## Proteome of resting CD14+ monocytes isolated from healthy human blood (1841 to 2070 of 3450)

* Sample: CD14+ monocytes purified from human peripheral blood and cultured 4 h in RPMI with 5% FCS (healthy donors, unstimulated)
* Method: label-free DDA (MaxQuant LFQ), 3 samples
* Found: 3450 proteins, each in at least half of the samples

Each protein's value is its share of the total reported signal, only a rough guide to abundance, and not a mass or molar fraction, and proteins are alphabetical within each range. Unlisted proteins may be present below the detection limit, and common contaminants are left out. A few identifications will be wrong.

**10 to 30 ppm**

| Gene | Accession | Protein name |
| --- | --- | --- |
| A0A0G2JM55 | A0A0G2JM55 |  |
| ACAD9 | Q9H845 | Complex I assembly factor ACAD9, mitochondrial |
| ACADSB | P45954 | Short/branched chain specific acyl-CoA dehydrogenase, mitochondrial |
| ACBD3 | Q9H3P7 | Golgi resident protein GCP60 |
| ADPRS | Q9NX46 | ADP-ribosylhydrolase ARH3 |
| AFG3L2 | Q9Y4W6 | Mitochondrial inner membrane m-AAA protease component AFG3L2 |
| ALDH1B1 | P30837 | Aldehyde dehydrogenase X, mitochondrial |
| ALOX5 | P09917 | Polyunsaturated fatty acid 5-lipoxygenase |
| ANKHD1 | Q8IWZ3 | Ankyrin repeat and KH domain-containing protein 1 |
| ANKRD44 | Q8N8A2 | Serine/threonine-protein phosphatase 6 regulatory ankyrin repeat subunit B |
| AP1M1 | Q9BXS5 | AP-1 complex subunit mu-1 |
| APIP | Q96GX9 | Methylthioribulose-1-phosphate dehydratase |
| ARFGAP1 | Q8N6T3 | ADP-ribosylation factor GTPase-activating protein 1 |
| ARPC5L | Q9BPX5 | Actin-related protein 2/3 complex subunit 5-like protein |
| ASPSCR1 | Q9BZE9 | Tether containing UBX domain for GLUT4 |
| ATP6V0A1 | Q93050 | V-type proton ATPase 116 kDa subunit a 1 |
| ATP6V1F | Q16864 | V-type proton ATPase subunit F |
| BAG6 | P46379 | Large proline-rich protein BAG6 |
| BCAS2 | O75934 | Pre-mRNA-splicing factor SPF27 |
| BICD2 | Q8TD16 | Protein bicaudal D homolog 2 |
| BSG | P35613 | Basigin |
| BZW1 | Q7L1Q6 | eIF5-mimic protein 2 |
| C9orf78 | Q9NZ63 | Splicing factor C9orf78 |
| CALD1 | Q05682 | Caldesmon |
| CD300A | Q9UGN4 | CMRF35-like molecule 8 |
| CDC40 | O60508 | Pre-mRNA-processing factor 17 |
| CDC42SE2 | Q9NRR3 | CDC42 small effector protein 2 |
| CEP170 | Q5SW79 | Centrosomal protein of 170 kDa |
| CHID1 | Q9BWS9 | Chitinase domain-containing protein 1 |
| CHMP2B | Q9UQN3 | Charged multivesicular body protein 2b |
| CHMP7 | Q8WUX9 | Charged multivesicular body protein 7 |
| CHORDC1 | Q9UHD1 | Cysteine and histidine-rich domain-containing protein 1 |
| CIAO2A | Q9H5X1 | Cytosolic iron-sulfur assembly component 2A |
| CISD2 | Q8N5K1 | CDGSH iron-sulfur domain-containing protein 2 |
| CLASP2 | O75122 | CLIP-associating protein 2 |
| CLIC4 | Q9Y696 | Chloride intracellular channel protein 4 |
| COL1A2 | P08123 | Collagen alpha-2(I) chain |
| COMMD6 | Q7Z4G1 | COMM domain-containing protein 6 |
| CPOX | P36551 | Oxygen-dependent coproporphyrinogen-III oxidase, mitochondrial |
| CPVL | Q9H3G5 | Probable serine carboxypeptidase CPVL |
| CSNK2A2 | P19784 | Casein kinase II subunit alpha' |
| CST3 | P01034 | Cystatin-C |
| CTSL | P07711 | Procathepsin L |
| CTTN | Q14247 | Src substrate cortactin |
| DDX23 | Q9BUQ8 | Probable ATP-dependent RNA helicase DDX23 |
| DFFA | O00273 | DNA fragmentation factor subunit alpha |
| DHRS7 | Q9Y394 | Dehydrogenase/reductase SDR family member 7 |
| DHX38 | Q92620 | Pre-mRNA-splicing factor ATP-dependent RNA helicase PRP16 |
| DLAT | P10515 | Dihydrolipoyllysine-residue acetyltransferase component of pyruvate dehydrogenase complex, mitochondrial |
| DNAJC13 | O75165 | DnaJ homolog subfamily C member 13 |
| DNTTIP2 | Q5QJE6 | Deoxynucleotidyltransferase terminal-interacting protein 2 |
| EIF2B4 | Q9UI10 | Translation initiation factor eIF2B subunit delta |
| EIF4E | P06730 | Eukaryotic translation initiation factor 4E |
| EIF4EBP1 | Q13541 | Eukaryotic translation initiation factor 4E-binding protein 1 |
| EXOSC10 | Q01780 | Exosome complex component 10 |
| FAF2 | Q96CS3 | FAS-associated factor 2 |
| FCAR | P24071 | Immunoglobulin alpha Fc receptor |
| FGD2 | Q7Z6J4 | FYVE, RhoGEF and PH domain-containing protein 2 |
| FLI1 | Q01543 | Friend leukemia integration 1 transcription factor |
| FLYWCH2 | Q96CP2 | FLYWCH family member 2 |
| G3BP2 | Q9UN86 | Ras GTPase-activating protein-binding protein 2 |
| GBP1 | P32455 | Guanylate-binding protein 1 |
| GFUS | Q13630 | GDP-L-fucose synthase |
| GGA3 | Q9NZ52 | ADP-ribosylation factor-binding protein GGA3 |
| GNA13 | Q14344 | Guanine nucleotide-binding protein subunit alpha-13 |
| GOT1 | P17174 | Aspartate aminotransferase, cytoplasmic |
| GP1BA | P07359 | Platelet glycoprotein Ib alpha chain |
| GPKOW | Q92917 | G-patch domain and KOW motifs-containing protein |
| GSPT1 | P15170 | Eukaryotic peptide chain release factor GTP-binding subunit ERF3A |
| GUK1 | Q16774 | Guanylate kinase |
| HEXA | P06865 | Beta-hexosaminidase subunit alpha |
| HIDE1 | A8MVS5 | Protein HIDE1 |
| HK2 | P52789 | Hexokinase-2 |
| HNRNPLL | Q8WVV9 | Heterogeneous nuclear ribonucleoprotein L-like |
| HYPK | Q9NX55 | Huntingtin-interacting protein K |
| IARS1 | P41252 | Isoleucine--tRNA ligase, cytoplasmic |
| ICAM1 | P05362 | Intercellular adhesion molecule 1 |
| IPO5 | O00410 | Importin-5 |
| ISOC2 | Q96AB3 | Isochorismatase domain-containing protein 2 |
| ITGA5 | P08648 | Integrin alpha-5 |
| ITGAX | P20702 | Integrin alpha-X |
| KPNA3 | O00505 | Importin subunit alpha-4 |
| LEMD2 | Q8NC56 | LEM domain-containing protein 2 |
| LILRB1 | Q8NHL6 | Leukocyte immunoglobulin-like receptor subfamily B member 1 |
| LILRB4 | A0A0G2JP84 | Leukocyte immunoglobulin like receptor B4 |
| LMAN2 | Q12907 | Vesicular integral-membrane protein VIP36 |
| LPCAT2 | Q7L5N7 | Lysophosphatidylcholine acyltransferase 2 |
| LPP | Q93052 | Lipoma-preferred partner |
| LRRFIP2 | Q9Y608 | Leucine-rich repeat flightless-interacting protein 2 |
| LSM7 | Q9UK45 | U6 snRNA-associated Sm-like protein LSm7 |
| LTBP1 | Q14766 | Latent-transforming growth factor beta-binding protein 1 |
| LUC7L3 | O95232 | Luc7-like protein 3 |
| LYPLA1 | O75608 | Acyl-protein thioesterase 1 |
| LYPLA2 | O95372 | Acyl-protein thioesterase 2 |
| MAP2K2 | P36507 | Dual specificity mitogen-activated protein kinase kinase 2 |
| MAP4K4 | O95819 | Mitogen-activated protein kinase kinase kinase kinase 4 |
| MAPK3 | P27361 | Mitogen-activated protein kinase 3 |
| MAPKAPK2 | P49137 | MAP kinase-activated protein kinase 2 |
| MARS1 | P56192 | Methionine--tRNA ligase, cytoplasmic |
| MCCC2 | Q9HCC0 | Methylcrotonoyl-CoA carboxylase beta chain, mitochondrial |
| MCM6 | Q14566 | DNA replication licensing factor MCM6 |
| MDC1 | Q14676 | Mediator of DNA damage checkpoint protein 1 |
| MFAP1 | P55081 | Microfibrillar-associated protein 1 |
| MFF | Q9GZY8 | Mitochondrial fission factor |
| MIA2 | Q96PC5 | Melanoma inhibitory activity protein 2 |
| MPI | P34949 | Mannose-6-phosphate isomerase |
| MRPL11 | Q9Y3B7 | Large ribosomal subunit protein uL11m |
| MRPL13 | Q9BYD1 | Large ribosomal subunit protein uL13m |
| MT-ATP8 | P03928 | ATP synthase F(0) complex subunit 8 |
| NAA15 | Q9BXJ9 | N-alpha-acetyltransferase 15, NatA auxiliary subunit |
| NADK | O95544 | NAD kinase |
| NCKAP1L | P55160 | Nck-associated protein 1-like |
| NCOR1 | O75376 | Nuclear receptor corepressor 1 |
| NDE1 | Q9NXR1 | Nuclear distribution protein nudE homolog 1 |
| NDUFAF2 | Q8N183 | NADH dehydrogenase [ubiquinone] 1 alpha subcomplex assembly factor 2 |
| NDUFB6 | O95139 | NADH dehydrogenase [ubiquinone] 1 beta subcomplex subunit 6 |
| NDUFS7 | O75251 | NADH dehydrogenase [ubiquinone] iron-sulfur protein 7, mitochondrial |
| NENF | Q9UMX5 | Neudesin |
| NOLC1 | Q14978 | Nucleolar and coiled-body phosphoprotein 1 |
| NOP2 | P46087 | 28S rRNA (cytosine(4447)-C(5))-methyltransferase |
| NR3C1 | P04150 | Glucocorticoid receptor |
| NRBP1 | Q9UHY1 | Nuclear receptor-binding protein |
| NTMT1 | Q9BV86 | N-terminal Xaa-Pro-Lys N-methyltransferase 1 |
| NUP153 | P49790 | Nuclear pore complex protein Nup153 |
| NUP155 | O75694 | Nuclear pore complex protein Nup155 |
| NUTF2 | P61970 | Nuclear transport factor 2 |
| OCIAD1 | Q9NX40 | OCIA domain-containing protein 1 |
| OSBP | P22059 | Oxysterol-binding protein 1 |
| OSBPL9 | Q96SU4 | Oxysterol-binding protein-related protein 9 |
| PACS1 | Q6VY07 | Phosphofurin acidic cluster sorting protein 1 |
| PADI2 | Q9Y2J8 | Protein-arginine deiminase type-2 |
| PAFAH1B1 | P43034 | Platelet-activating factor acetylhydrolase IB subunit beta |
| PARP10 | Q53GL7 | Protein mono-ADP-ribosyltransferase PARP10 |
| PARP4 | Q9UKK3 | Protein mono-ADP-ribosyltransferase PARP4 |
| PARVG | Q9HBI0 | Gamma-parvin |
| PBDC1 | Q9BVG4 | Protein PBDC1 |
| PDCD6 | O75340 | Programmed cell death protein 6 |
| PDE12 | Q6L8Q7 | 2',5'-phosphodiesterase 12 |
| PIN4 | Q9Y237 | Peptidyl-prolyl cis-trans isomerase NIMA-interacting 4 |
| PITRM1 | Q5JRX3 | Presequence protease, mitochondrial |
| PMPCA | Q10713 | Mitochondrial-processing peptidase subunit alpha |
| PNKP | Q96T60 | Bifunctional polynucleotide phosphatase/kinase |
| POLR2B | P30876 | DNA-directed RNA polymerase II subunit RPB2 |
| POR | P16435 | NADPH--cytochrome P450 reductase |
| PPIL1 | Q9Y3C6 | Peptidyl-prolyl cis-trans isomerase-like 1 |
| PPM1A | P35813 | Protein phosphatase 1A |
| PPP1R12C | Q9BZL4 | Protein phosphatase 1 regulatory subunit 12C |
| PRKAA1 | Q13131 | 5'-AMP-activated protein kinase catalytic subunit alpha-1 |
| PRKCA | P17252 | Protein kinase C alpha type |
| PRRC2A | P48634 | Protein PRRC2A |
| PSMB6 | P28072 | Proteasome subunit beta type-6 |
| PSMB7 | Q99436 | Proteasome subunit beta type-7 |
| PSTPIP2 | Q9H939 | Proline-serine-threonine phosphatase-interacting protein 2 |
| PTMS | P20962 | Parathymosin |
| RAB3GAP2 | Q9H2M9 | Rab3 GTPase-activating protein non-catalytic subunit |
| RAB5A | P20339 | Ras-related protein Rab-5A |
| RAD23A | P54725 | UV excision repair protein RAD23 homolog A |
| RAP1GAP2 | Q684P5 | Rap1 GTPase-activating protein 2 |
| RASAL3 | Q86YV0 | RAS protein activator like-3 |
| RBM22 | Q9NW64 | Pre-mRNA-splicing factor RBM22 |
| RBM42 | Q9BTD8 | RNA-binding protein 42 |
| RBX1 | P62877 | E3 ubiquitin-protein ligase RBX1 |
| RCN2 | Q14257 | Reticulocalbin-2 |
| REL | Q04864 | Proto-oncogene c-Rel |
| RENBP | P51606 | N-acylglucosamine 2-epimerase |
| RGS18 | Q9NS28 | Regulator of G-protein signaling 18 |
| RPL22 | Q4R5I3 | Large ribosomal subunit protein eL22 |
| RPL32 | P62910 | Large ribosomal subunit protein eL32 |
| RPL36 | Q9Y3U8 | Large ribosomal subunit protein eL36 |
| RPS24 | P62847 | Small ribosomal subunit protein eS24 |
| RTN3 | O95197 | Reticulon-3 |
| SAMSN1 | Q9NSI8 | SAM domain-containing protein SAMSN-1 |
| SCAF11 | Q99590 | Protein SCAF11 |
| SCARB2 | Q14108 | Lysosome membrane protein 2 |
| SCRN1 | Q12765 | Secernin-1 |
| SEC13 | P55735 | Protein SEC13 homolog |
| SETD3 | Q86TU7 | Actin-histidine N-methyltransferase |
| SETX | Q7Z333 | Probable helicase senataxin |
| SF3B6 | Q9Y3B4 | Splicing factor 3B subunit 6 |
| SGTB | Q96EQ0 | Small glutamine-rich tetratricopeptide repeat-containing protein beta |
| SIN3A | Q96ST3 | Paired amphipathic helix protein Sin3a |
| SLC4A1AP | Q9BWU0 | Kanadaptin |
| SMC2 | O95347 | Structural maintenance of chromosomes protein 2 |
| SMS | P52788 | Spermine synthase |
| SNRPA1 | P09661 | U2 small nuclear ribonucleoprotein A' |
| Snrpb2 | Q9CQI7 | U2 small nuclear ribonucleoprotein B'' |
| SP100 | P23497 | Nuclear autoantigen Sp-100 |
| SP3 | Q02447 | Transcription factor Sp3 |
| SPAG9 | O60271 | C-Jun-amino-terminal kinase-interacting protein 4 |
| SPCS2 | Q15005 | Signal peptidase complex subunit 2 |
| SPI1 | P17947 | Transcription factor PU.1 |
| SREK1 | Q8WXA9 | Splicing regulatory glutamine/lysine-rich protein 1 |
| SRGAP2/SRGAP2B | O75044 | SLIT-ROBO Rho GTPase-activating protein 2 |
| SRP54 | P61011 | Signal recognition particle subunit SRP54 |
| STAM | Q92783 | Signal transducing adapter molecule 1 |
| STX8 | Q9UNK0 | Syntaxin-8 |
| SULT1B1 | O43704 | Sulfotransferase 1B1 |
| SUMF2 | Q8NBJ7 | Inactive C-alpha-formylglycine-generating enzyme 2 |
| SUMO3 | P55854 | Small ubiquitin-related modifier 3 |
| TAB2 | Q9NYJ8 | TGF-beta-activated kinase 1 and MAP3K7-binding protein 2 |
| TBC1D1 | Q86TI0 | TBC1 domain family member 1 |
| TBC1D2 | Q9BYX2 | TBC1 domain family member 2A |
| THOP1 | P52888 | Thimet oligopeptidase |
| TIMM9 | Q9Y5J7 | Mitochondrial import inner membrane translocase subunit Tim9 |
| TMED8 | Q6PL24 | Protein TMED8 |
| TMX3 | Q96JJ7 | Protein disulfide-isomerase TMX3 |
| TNIP1 | Q15025 | TNFAIP3-interacting protein 1 |
| TNPO1 | Q92973 | Transportin-1 |
| TOMM34 | Q15785 | Mitochondrial import receptor subunit TOM34 |
| TPM4 | K7EQW8 |  |
| TPMT | P51580 | Thiopurine S-methyltransferase |
| TRPA1 | O75762 | Transient receptor potential cation channel subfamily A member 1 |
| UBA5 | Q9GZZ9 | Ubiquitin-like modifier-activating enzyme 5 |
| UBA6 | A0AVT1 | Ubiquitin-like modifier-activating enzyme 6 |
| UBE2K | P61086 | Ubiquitin-conjugating enzyme E2 K |
| UCHL5 | Q9Y5K5 | Ubiquitin carboxyl-terminal hydrolase isozyme L5 |
| UNC45A | Q9H3U1 | Protein unc-45 homolog A |
| USF2 | Q15853 | Upstream stimulatory factor 2 |
| USP39 | Q53GS9 | Ubiquitin carboxyl-terminal hydrolase 39 |
| VAC14 | Q08AM6 | Protein VAC14 homolog |
| VAPB | O95292 | Vesicle-associated membrane protein-associated protein B/C |
| VCPIP1 | Q96JH7 | Deubiquitinating protein VCPIP1 |
| VPS11 | B7Z879 | Vacuolar protein sorting-associated protein 11 homolog |
| VPS35L | Q7Z3J2 | VPS35 endosomal protein-sorting factor-like |
| WDR70 | Q9NW82 | WD repeat-containing protein 70 |
| WNK1 | Q9H4A3 | Serine/threonine-protein kinase WNK1 |
| YTHDC1 | Q96MU7 | YTH domain-containing protein 1 |
| YTHDF3 | Q7Z739 | YTH domain-containing family protein 3 |
| YY1 | P25490 | Transcriptional repressor protein YY1 |
| ZBTB8OS | Q8IWT0 | Protein archease |